EndoH-sensitive N-glycosites in human A375 melanoma cells after EDEM2 knockdown

A375 melanoma cells stably expressing a soluble, misfolding-prone tyrosinase were treated with siRNA against EDEM2 or a scrambled control siRNA. Glycopeptides were captured with the lectin concanavalin A and released with endoglycosidase H, which cuts high-mannose and hybrid glycans typical of ER and early-Golgi glycoproteins and leaves a single N-acetylglucosamine on the modified asparagine. Because EDEM2 helps route misfolded glycoproteins to ERAD, sites that rise after knockdown point to possible EDEM2-dependent degradation substrates.

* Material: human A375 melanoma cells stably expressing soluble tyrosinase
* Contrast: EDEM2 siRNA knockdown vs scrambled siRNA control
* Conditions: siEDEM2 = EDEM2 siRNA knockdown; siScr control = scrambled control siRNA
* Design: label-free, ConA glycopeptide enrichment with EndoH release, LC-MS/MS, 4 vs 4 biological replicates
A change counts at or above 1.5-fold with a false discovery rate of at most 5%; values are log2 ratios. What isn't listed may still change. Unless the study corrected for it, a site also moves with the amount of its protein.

Of 1138 N-glycosylation (EndoH-released, HexNAc-marked asparagine) sites tested, 4 were higher and 1 lower in “siEDEM2” than in “siScr control”.

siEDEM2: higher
* HLA-F N107 – HLA class I histocompatibility antigen, alpha chain F [P30511]: +3.3, 2/2 agree
* ITGA1 N100 – Integrin alpha-1 [P56199]: +2.1, 3/3 agree
* ITGA1 N532 – Integrin alpha-1 [P56199]: +2.0, 3/3 agree
* ITGA1 N840 – Integrin alpha-1 [P56199]: +1.8, 4/4 agree

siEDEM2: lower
* LRP1 N1995 – Prolow-density lipoprotein receptor-related protein 1 [Q07954]: -2.7, 3/3 agree

Three separate glycosites of integrin alpha-1 are higher after EDEM2 knockdown, matching its proposal as an EDEM2-regulated glycoprotein. These measurements capture only the EndoH-sensitive, largely ER-resident pool of each glycoprotein and not its total cellular amount. The experiment used biological triplicates with technical repeats, so the four replicates per group are not all independent.